## Psa (Puromycin-sensitive aminopeptidase) in Drosophila melanogaster [Q8IRH1]

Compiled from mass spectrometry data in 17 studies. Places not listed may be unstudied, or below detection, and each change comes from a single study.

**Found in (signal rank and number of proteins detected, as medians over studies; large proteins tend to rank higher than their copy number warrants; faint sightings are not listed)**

- S2R+ cells  #48 of 4200 (1 study)
- testis  #140 of 5700 (1 study)
- S2 cells (Drosophila melanogaster with Cricket paralysis virus)  #200 of 1400 (1 study)
- S2 cells  #230 of 1400 (1 study)
- midgut  #270 of 1400 (2 studies, 190 to 340)
- male accessory gland  #300 of 1500 (1 study)
- larva  #560 of 5100 (2 studies, 260 to 860)
- head  #610 of 5100 (2 studies, 490 to 720)
- prepupa  #730 of 6900 (1 study)
- flight muscle  #440 of 2200 (1 study)
- whole body  #520 of 3100 (3 studies, 520 to 670)
- embryo  #450 of 1600 (1 study)

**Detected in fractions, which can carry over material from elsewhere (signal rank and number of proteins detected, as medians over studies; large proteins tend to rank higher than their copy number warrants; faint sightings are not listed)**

- brain, mitochondria  #200 of 2000 (1 study)
- L2-4 cells, cytoplasm  #380 of 3300 (1 study)
- L2-4 cells, membranes  #670 of 3900 (1 study)
- L2-4 cells, soluble nuclear extract  #770 of 3800 (1 study)
- L2-4 cells, chromatin  #830 of 3400 (1 study)

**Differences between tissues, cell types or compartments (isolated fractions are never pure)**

- jump muscle vs flight muscle [Drosophila melanogaster]: 1.5x higher (n=2)